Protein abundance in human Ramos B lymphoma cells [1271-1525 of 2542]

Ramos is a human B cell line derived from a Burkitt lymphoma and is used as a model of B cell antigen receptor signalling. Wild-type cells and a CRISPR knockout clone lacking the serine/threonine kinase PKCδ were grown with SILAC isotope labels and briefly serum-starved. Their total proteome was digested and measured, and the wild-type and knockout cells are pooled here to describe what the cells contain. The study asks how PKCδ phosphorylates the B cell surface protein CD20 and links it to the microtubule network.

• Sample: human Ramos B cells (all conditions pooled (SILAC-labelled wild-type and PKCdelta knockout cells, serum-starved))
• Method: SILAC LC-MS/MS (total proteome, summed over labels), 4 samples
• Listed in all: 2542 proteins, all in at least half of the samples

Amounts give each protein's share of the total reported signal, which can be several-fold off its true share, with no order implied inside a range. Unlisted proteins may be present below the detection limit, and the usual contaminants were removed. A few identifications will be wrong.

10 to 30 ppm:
• AARSD1
• ABI3
• ACAA2
• ADSS2
• AFG3L2
• AGK
• AGL
• AKR7A2
• AP3B1
• ARFGEF2
• ARFIP2
• ARL1
• ARL6IP5
• ATG3
• ATP6V1E1
• ATP6V1G1
• BAZ1B
• BLM
• BUD31
• BYSL
• CD48
• CEBPZ
• CHCHD3
• CHERP
• CHMP4B
• CLINT1
• CLPX
• CLUH
• CNN2
• CNOT1
• CNOT9
• COASY
• COMMD9
• COPS2
• COX17
• CPSF7
• CRYZ
• CTNNBL1
• CTSH
• CUL2
• CUL3
• DBNL
• DCUN1D1
• DDX19B
• DDX20
• DDX50
• DHX38
• DNPEP
• DNTTIP2
• DOK3
• DSTN
• ECH1
• ECI1
• ECPAS
• EIF2B2
• EIF2B5
• ENOPH1
• ERAP1
• ERP44
• ESD
• EXOSC10
• EXOSC5
• EXOSC9
• FAF2
• FAM136A
• FAM98B
• FHOD1
• FKBP5
• GATAD2A
• GATAD2B
• GET3
• GGCT
• GHITM
• GLOD4
• GLTP
• GNAI3/GNAI1
• GNAS
• GRWD1
• GSTK1
• GTF2F1
• GTF2F2
• GYG1
• HDDC2
• HDGFL2
• HIBCH
• HIGD2A
• HINT2
• HSPA14
• HVCN1
• ICAM3
• IDH3G
• IFI30
• IKZF3
• INPP5B
• INPP5D
• ISYNA1
• JCHAIN
• KDM1A
• KIF2A
• KPNA4
• KRR1
• L2HGDH
• LARP4B
• LASP1
• LETM1
• LMAN1
• LSM7
• LSP1
• LYRM7
• MAN2B1
• MAP4K1
• MMS19
• MOB1A/MOB1B
• MPC2
• MRPL38
• MRPL46
• MRPL49
• MRPS16
• MRPS35
• MRPS9
• MTX2
• NAPG
• NARS2
• NCBP1
• NCOR1
• NDUFA10
• NDUFA12
• NDUFA2
• NDUFAF4
• NDUFB4
• NDUFV1
• NHERF1
• NHP2
• NMD3
• NOC4L
• NOL9
• NOP14
• NOP16
• NT5DC1
• NTMT1
• NUP133
• NUP210
• NUP43
• NUP98
• NXF1
• OCIAD1
• OCIAD2
• OPA1
• OSBP
• OSTF1
• OXSR1
• PDCD2L
• PDE12
• PDHX
• PDLIM5
• PDS5A
• PFDN4
• PGP
• PHAX
• PHF6
• PHPT1
• PLPBP
• PLRG1
• PNPO
• POLR2B
• POLR2E
• POMP
• PPP1R8
• PPP2R2A
• PPP2R5C
• PREP
• PRRC2A
• PRRC2C
• PSMF1
• PSMG2
• PURA
• PWP1
• RAB35
• RALA/RALB
• RAP1GDS1
• RBM12
• RCL1
• RDH11
• RGS10
• RPE/RPEL1
• RPL7L1
• RPRD1B
• RRP9
• SAMM50
• SART1
• SBDS
• SCAF4
• SCAMP3
• SCD
• SEC13
• SEC22B
• SEC23A
• SEC23IP
• SEC61A1
• SF3B4
• SH2D3C
• SH3GL1
• SLC25A13
• SLC2A1
• SMARCA4
• SMC3
• SNAP23
• SNRPB2
• SNX1
• SNX3
• SNX6
• SPTAN1
• SSR4
• STAP1
• STK24
• STMN1
• SUCLA2
• SYAP1
• TBCB
• TBL1XR1
• TBRG4
• THOC2
• THUMPD1
• TK1
• TM9SF3
• TMA7/TMA7B
• TMED2
• TOP2B
• TP53RK
• TPP2
• TRIP13
• TRMT61A
• TSNAX
• TUBB4A
• TUBB6
• TXNDC17
• TXNDC9
• UBA6
• UBE2E1
• UBR4
• UFC1
• UQCRH
• USP11
• UTP14A
• UTP18
• VPS26A
• WBP11
• WDHD1
• WDR3
• WDR36
• XPO7
• YARS2
• ZC3H13
• ZFR
• ZNF326